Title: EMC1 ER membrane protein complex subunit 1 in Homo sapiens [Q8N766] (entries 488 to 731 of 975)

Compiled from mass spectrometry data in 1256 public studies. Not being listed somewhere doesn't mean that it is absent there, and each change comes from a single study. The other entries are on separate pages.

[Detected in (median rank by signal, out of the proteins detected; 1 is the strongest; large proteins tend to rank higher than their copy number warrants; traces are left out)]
HFF-1 cells (Homo sapiens with Monkeypox virus) [rank 1400 of 3000 (1 study)]
temporal cortex [rank 1700 of 4800 (2 studies, 1600 to 1800)]
kidney endothelial cells [rank 2300 of 8500 (1 study)]
Panc 10.05 cells [rank 1800 of 5500 (1 study)]
ECRF24 cells [rank 1400 of 3300 (1 study)]
U1 cells (Homo sapiens with Human immunodeficiency virus 1) [rank 2000 of 6400 (1 study)]
Huh7 xenograft tumor (Homo sapiens with Mus musculus) [rank 1600 of 4400 (1 study)]
MKN cells [rank 1200 of 2200 (1 study)]
C3A cells [rank 1500 of 3400 (1 study)]
monocytes [rank 1300 of 2600 (2 studies, 1200 to 1400)]
keratinocytes [rank 1600 of 4100 (6 studies, 780 to 2400)]
CA1 region of hippocampus [rank 1800 of 5300 (1 study)]
cancer cell lines [rank 2100 of 6900 (2 studies, 1000 to 3100)]
melanoma [rank 2100 of 7300 (3 studies, 1000 to 3500)]
intestinal organoid monolayers (Homo sapiens with microbial community) [rank 2000 of 6300 (1 study)]
ACH-3P cells [rank 1300 of 2600 (1 study)]
pelvis bone marrow [rank 1800 of 5500 (1 study)]
prostate tumor xenograft [rank 970 of 1500 (1 study)]
SK-BR-3 cells [rank 1900 of 5700 (2 studies, 900 to 2900)]
92-1 cells [rank 1400 of 2900 (1 study)]
aortic endothelial cells [rank 2000 of 6100 (2 studies, 1700 to 2300)]
NUGC cells [rank 1200 of 2200 (1 study)]
A549 cells (Homo sapiens with Severe acute respiratory syndrome coronavirus 2) [rank 1600 of 4100 (4 studies, 1100 to 2500)]
foreskin fibroblasts [rank 1400 of 3000 (3 studies, 1300 to 1400)]
SK-N-SH cells [rank 1400 of 3300 (1 study)]
cerebral organoids [rank 2000 of 6100 (7 studies, 1200 to 4100)]
SK-N-SH cells (Homo sapiens with West Nile virus) [rank 1400 of 3200 (1 study)]
Huh7 cells (Homo sapiens with Severe acute respiratory syndrome coronavirus 2) [rank 1900 of 5900 (2 studies, 990 to 2900)]
lung endothelial cells [rank 2300 of 8500 (1 study)]
premotor cortex [rank 1500 of 3700 (1 study)]
olfactory neuroepithelial cells [rank 1400 of 2900 (1 study)]
MFM223 and MDA-MB-231 cells [rank 2100 of 6900 (1 study)]
SNU-387 cells [rank 2000 of 6300 (2 studies, 1800 to 2300)]
cortical neurons [rank 1200 of 2200 (1 study)]
EGI-1 cells [rank 1900 of 5800 (1 study)]
T cells [rank 1700 of 4200 (6 studies, 1100 to 2300)]
myotubes [rank 1600 of 3700 (2 studies, 910 to 2200)]
aortic valve [rank 1600 of 3800 (1 study)]
Patu-T cells [rank 1400 of 2800 (1 study)]
Caco-2 cells [rank 1900 of 5200 (5 studies, 1600 to 2700)]
lung tumor [rank 1800 of 4700 (5 studies, 560 to 3600)]
vertebra bone marrow [rank 1900 of 5400 (1 study)]
HT-1080 cells [rank 1800 of 5000 (5 studies, 620 to 2400)]
A549-ACE2 cells (Homo sapiens with Severe acute respiratory syndrome-related coronavirus) [rank 2000 of 5700 (1 study)]
heart [rank 1700 of 4200 (3 studies, 1500 to 2400)]
KURAMOCHI cells [rank 1900 of 5100 (1 study)]
neuroblastoma cells [rank 1600 of 3800 (1 study)]
pancreatic ductal adenocarcinoma cells [rank 990 of 1400 (1 study)]
amniotic fluid cells [rank 1400 of 2700 (1 study)]
entorhinal cortex [rank 1800 of 4800 (1 study)]
Caki-1 cells [rank 1400 of 2800 (2 studies, 1200 to 1600)]
hippocampal graft (Homo sapiens with Mus musculus) [rank 2300 of 7600 (1 study)]
right atrium [rank 1900 of 5200 (2 studies, 1800 to 2000)]
LM3 cells [rank 1900 of 5300 (1 study)]
aortic smooth muscle cells [rank 1900 of 5300 (1 study)]
hepatocyte spheroids [rank 1500 of 3200 (3 studies, 1400 to 2100)]
SEM cells [rank 2400 of 8100 (1 study)]
left ventricle [rank 1900 of 5000 (5 studies, 1300 to 2500)]
brown adipocytes [rank 1500 of 3100 (1 study)]
colon mucosa [rank 1700 of 4200 (3 studies, 1600 to 2000)]
lung microvascular endothelial cells [rank 1800 of 4600 (1 study)]
SCC61 cells [rank 1500 of 3300 (1 study)]
lung [rank 1800 of 4700 (7 studies, 1200 to 2600)]
Caco-2 cells (Homo sapiens with Severe acute respiratory syndrome coronavirus 2) [rank 1900 of 5100 (4 studies, 1300 to 2700)]
LS174T cells [rank 2100 of 6000 (1 study)]
brainstem [rank 1700 of 4000 (1 study)]
epithelial cells [rank 1400 of 2900 (1 study)]
HLE-B3 cells [rank 1800 of 4600 (1 study)]
tumor-associated macrophages [rank 1800 of 4700 (2 studies, 790 to 2900)]
primary hepatocytes [rank 2000 of 5400 (2 studies)]
iPSC-derived retinal pigment epithelium [rank 2400 of 7600 (1 study)]
CHP-212 cells [rank 1200 of 1900 (1 study)]
hESC-derived organoids [rank 2300 of 7200 (1 study)]
low-density neutrophils [rank 1600 of 3200 (1 study)]
BLM cells [rank 2400 of 7700 (1 study)]
stem cell-derived cardiomyocyte aggregates [rank 1700 of 4000 (1 study)]
neural progenitor cells [rank 2200 of 6500 (4 studies, 1400 to 3500)]
breast cell lines [rank 1300 of 2300 (1 study)]
Huh-7 Lunet cells [rank 1400 of 2700 (1 study)]
HGEK-16 gingival keratinocytes (Homo sapiens with Aggregatibacter aphrophilus with Aggregatibacter actinomycetemcomitans) [rank 1600 of 3300 (1 study)]
colorectal tumor [rank 2000 of 5100 (4 studies, 970 to 2100)]
143B cells [rank 1900 of 4500 (1 study)]
HD-MB03 cells [rank 1800 of 4300 (2 studies, 1700 to 1900)]
epidermis [rank 1400 of 2400 (2 studies, 930 to 1800)]
LM2 cells [rank 2400 of 7400 (1 study)]
MM.1S cells [rank 2000 of 5400 (7 studies, 1200 to 2400)]
HGEK-16 gingival keratinocytes (Homo sapiens with Aggregatibacter aphrophilus) [rank 1600 of 3300 (1 study)]
pelvis [rank 2100 of 5400 (1 study)]
SW1990 cells [rank 2300 of 7000 (1 study)]
stratum corneum [rank 1700 of 3500 (1 study)]
CD34+ bone marrow cells [rank 1800 of 4100 (1 study)]
BeWo b30 cells [rank 1800 of 4000 (1 study)]
NCI-H1975 cells [rank 2100 of 5500 (2 studies, 1500 to 2700)]
colon [rank 1900 of 4400 (5 studies, 1600 to 2600)]
hepatic progenitor cells [rank 1600 of 3400 (1 study)]
jejunal mucosa [rank 2300 of 6400 (1 study)]
cerebellum [rank 1700 of 3700 (3 studies, 1700 to 1800)]
germinal vesicle oocytes [rank 2200 of 6000 (1 study)]
Huh7 cells (Homo sapiens with Dengue virus) [rank 1200 of 1800 (1 study)]
lymphoma cell lines [rank 2700 of 9100 (1 study)]
Huh7 cells (Homo sapiens with Poliovirus) [rank 1200 of 1800 (1 study)]
ReN-derived astrocytes [rank 1400 of 2300 (1 study)]
pancreatic tumor epithelium [rank 1600 of 3200 (1 study)]
visceral adipose tissue [rank 1400 of 2400 (2 studies, 1300 to 1400)]
HGEK-16 gingival keratinocytes (Homo sapiens with Aggregatibacter actinomycetemcomitans) [rank 1600 of 3300 (1 study)]
patient-derived glioblastoma cells [rank 1800 of 4100 (1 study)]
dental pulp stem cells [rank 1900 of 4400 (1 study)]
OMM2.5 cells [rank 1700 of 3400 (1 study)]
mature monocyte-derived dendritic cells (Homo sapiens with human herpesvirus 2) [rank 1800 of 3800 (1 study)]
DAOY cells [rank 2200 of 5900 (2 studies, 1100 to 3300)]
skin [rank 1800 of 3800 (6 studies, 390 to 2500)]
bronchoalveolar lavage fluid [rank 2000 of 4600 (1 study)]
brainstem organoids [rank 1600 of 3000 (1 study)]
subcutaneous adipose tissue [rank 1800 of 3900 (3 studies, 1300 to 3000)]
hepatocytes [rank 1700 of 3500 (7 studies, 1100 to 2300)]
bone marrow plasma cells [rank 2000 of 4900 (2 studies, 1700 to 2400)]
naive pluripotent stem cells [rank 1900 of 4300 (1 study)]
CD8+ T cell clones [rank 1600 of 2800 (1 study)]
liver [rank 2000 of 4900 (15 studies, middle half 1700 to 2700)]
WM-266-4 cells [rank 1500 of 2500 (1 study)]
blood [rank 1700 of 3400 (1 study)]
right ventricle myocardium [rank 1500 of 2600 (1 study)]
skull [rank 1900 of 4200 (2 studies, 1700 to 2100)]
intrahepatic cholangiocarcinoma cell lines [rank 1500 of 2700 (1 study)]
KGN cells [rank 1900 of 4100 (3 studies, 1300 to 2300)]
cardiac organoids [rank 2100 of 5200 (2 studies, 2000 to 2300)]
adrenal medulla [rank 1500 of 2400 (1 study)]
VL-17A cells [rank 2300 of 6100 (1 study)]
intracellular in epithelial cells (Pseudomonas aeruginosa with Homo sapiens) [rank 1900 of 4200 (1 study)]
OCI-AML3 cells [rank 2000 of 4300 (3 studies, 1700 to 2000)]
melanoma tumor [rank 1600 of 2700 (1 study)]
oral squamous cell carcinoma [rank 2000 of 4600 (1 study)]
IMR-90 cells [rank 2600 of 7500 (1 study)]
EBC-1 cells [rank 2500 of 7100 (1 study)]
leukemic stem/progenitor cells [rank 2700 of 7800 (1 study)]
2-cell embryo [rank 2400 of 6100 (1 study)]
carotid atherosclerotic plaque [rank 2000 of 4400 (1 study)]
temporal artery [rank 2000 of 4200 (1 study)]
RCC4 cells [rank 2400 of 6300 (1 study)]
pancreatic neuroendocrine neoplasm [rank 2500 of 7000 (1 study)]
exocrine pancreas parenchyma [rank 1500 of 2500 (1 study)]
breast [rank 2300 of 5900 (3 studies, 1400 to 2700)]
ovarian carcinoma [rank 2000 of 4400 (1 study)]
kidney tubules [rank 2200 of 5000 (1 study)]
paraganglioma [rank 1800 of 3500 (1 study)]
skull bone marrow [rank 2000 of 4300 (1 study)]
sperm [rank 2200 of 5000 (3 studies, 1700 to 2800)]
SW480 and SW620 cells [rank 1900 of 3700 (1 study)]
SK-HEP-1 cells [rank 1900 of 3600 (1 study)]
SK-N-BE(2)-C cells [rank 2100 of 4700 (1 study)]
SiHa cells (Homo sapiens with Human papillomavirus type 16) [rank 1900 of 3900 (1 study)]
cartilage chondrocytes [rank 1700 of 3100 (1 study)]
nasal epithelium ALI culture (Homo sapiens with Severe acute respiratory syndrome coronavirus 2) [rank 2100 of 4300 (1 study)]
meningioma [rank 1500 of 2100 (1 study)]
SK-MEL-239 cells [rank 2100 of 4700 (1 study)]
peripheral blood leukocytes [rank 2000 of 4100 (1 study)]
monocyte-derived mature dendritic cells (Homo sapiens with Human alphaherpesvirus 2) [rank 2000 of 3900 (1 study)]
NCI-H292 cells [rank 1400 of 2000 (1 study)]
HGEK-16 gingival keratinocytes [rank 1700 of 3100 (1 study)]
adipose-derived stem cells [rank 1700 of 3100 (1 study)]
BEAS-2B cells [rank 2300 of 5200 (2 studies, 1800 to 2800)]
SK-MEL-147 cells [rank 2800 of 8000 (1 study)]
mature monocyte-derived dendritic cells (Homo sapiens with human herpesvirus 1) [rank 2000 of 3800 (1 study)]
intermediate monocytes [rank 2000 of 4100 (1 study)]
RMG-1 cells [rank 1600 of 2500 (1 study)]
vertebra [rank 2400 of 5700 (1 study)]
tumor [rank 2500 of 6200 (1 study)]
anterior lens capsule [rank 2400 of 5500 (1 study)]
nasal epithelium ALI culture [rank 2100 of 4300 (1 study)]
honeycomb cyst airway [rank 1900 of 3500 (1 study)]
dermis [rank 1600 of 2500 (2 studies, 1400 to 1900)]
HepaRG cells [rank 1600 of 2300 (2 studies, 1500 to 1600)]
mobilized peripheral blood CD34+ cells [rank 3000 of 8300 (1 study)]
iPSC-derived midbrain dopaminergic neurons [rank 2700 of 6800 (2 studies, 1900 to 3500)]
skeletal muscle fibers [rank 1700 of 2700 (2 studies, 1500 to 1900)]
JeKo-1 cells [rank 2400 of 5500 (1 study)]
occipital artery [rank 2100 of 4200 (1 study)]
KM12C cells [rank 2700 of 6800 (1 study)]
PEER cells [rank 1900 of 3400 (1 study)]
kidney organoids [rank 2200 of 4200 (1 study)]
HK-2 cells [rank 2300 of 4600 (2 studies, 1500 to 3000)]
ACHN cells [rank 2000 of 3400 (1 study)]
CCRF-CEM cells [rank 2000 of 3600 (1 study)]
cortical plate [rank 1700 of 2600 (1 study)]
KM12SM cells [rank 2800 of 6700 (1 study)]
pancreatic stroma [rank 2500 of 5300 (1 study)]
nasal mucosa [rank 2100 of 4000 (1 study)]
hippocampus [rank 2300 of 4700 (2 studies, 2000 to 2700)]
neutrophils [rank 1900 of 3100 (4 studies, 1100 to 3500)]
luminal progenitor cells [rank 2600 of 5800 (1 study)]
mammary xenograft tumor (Homo sapiens with Mus musculus) [rank 3100 of 8100 (1 study)]
Caki-2 cells [rank 1900 of 3300 (1 study)]
OCI cells [rank 1800 of 2600 (1 study)]
skin mast cells [rank 1800 of 2900 (1 study)]
pluripotent stem cell-derived neurons [rank 2200 of 4100 (1 study)]
blood neutrophils [rank 2100 of 3700 (6 studies, 570 to 2600)]
BT40 cells [rank 2300 of 4600 (1 study)]
LOUCY cells [rank 2100 of 3600 (1 study)]
CD8+ T cells [rank 1900 of 2900 (1 study)]
epithelium overlying fibroblastic foci [rank 1700 of 2500 (1 study)]
brain organoids (Homo sapiens with Oropouche virus) [rank 2500 of 5200 (1 study)]
sonicate fluid [rank 1800 of 2700 (1 study)]
blastocyst [rank 2600 of 5800 (1 study)]
sputum [rank 1800 of 2600 (1 study)]
OKF6/TERT1 cells [rank 2200 of 4100 (1 study)]
rectal cancer [rank 2200 of 4000 (1 study)]
right atrial appendage [rank 2200 of 3900 (1 study)]
diffuse intrinsic pontine glioma cells [rank 1800 of 2600 (1 study)]
pancreatic ductal adenocarcinoma xenograft (Homo sapiens with Mus musculus) [rank 1900 of 2800 (1 study)]
ileum [rank 2100 of 3500 (1 study)]
KARPAS-45 cells [rank 2100 of 3400 (1 study)]
fibroblastic foci [rank 1900 of 2700 (1 study)]
P12-ICHIKAWA cells [rank 2100 of 3300 (1 study)]
low-grade serous ovarian carcinoma cell lines [rank 2700 of 5500 (1 study)]
SeAx cells [rank 2100 of 3500 (1 study)]
choroid plexus organoids [rank 2900 of 6300 (1 study)]
teratoma [rank 2100 of 3400 (1 study)]
bone marrow mesenchymal progenitor cells [rank 2200 of 3500 (1 study)]
HSB-2 cells [rank 2100 of 3300 (1 study)]
CD34+ hematopoietic stem/progenitor cells [rank 3100 of 7000 (1 study)]
H1975 cells [rank 2000 of 3000 (1 study)]
cultured adipocytes [rank 2900 of 6000 (1 study)]
HK-2 cells (Homo sapiens with Severe acute respiratory syndrome coronavirus 2) [rank 2500 of 4300 (1 study)]
CD4+CCR6+ T cells [rank 2600 of 5000 (1 study)]
soleus muscle [rank 2600 of 4700 (2 studies, 2000 to 3100)]
QH cells [rank 2300 of 3500 (1 study)]
epidermis of skin equivalent [rank 2300 of 3700 (1 study)]
HPB-ALL cells [rank 2200 of 3200 (1 study)]
RPTEC/TERT1 cells [rank 2400 of 4000 (1 study)]
Burkitt lymphoma tumor [rank 2700 of 4900 (1 study)]
frontal cortex [rank 2400 of 3700 (2 studies, 2100 to 2600)]
occipital cortex [rank 2400 of 3800 (1 study)]
AC16 cells (Homo sapiens with Severe acute respiratory syndrome coronavirus 2) [rank 2600 of 4400 (1 study)]
MOLT-16 cells [rank 2300 of 3400 (1 study)]
tonsil [rank 2800 of 5000 (1 study)]
high-grade glioma [rank 2700 of 4600 (1 study)]
SK-N-SH cells (Homo sapiens with Severe acute respiratory syndrome coronavirus 2) [rank 2700 of 4600 (1 study)]
iPSC-derived midbrain progenitor cells [rank 3300 of 6700 (1 study)]
A431/CCKBR cells [rank 2400 of 3500 (1 study)]
H9 embryonic stem cells [rank 2800 of 4600 (1 study)]
temporal lobe [rank 2600 of 3800 (1 study)]
neurons [rank 3200 of 5800 (1 study)]
endometrium [rank 2700 of 4000 (1 study)]
double-positive cells [rank 3300 of 5800 (1 study)]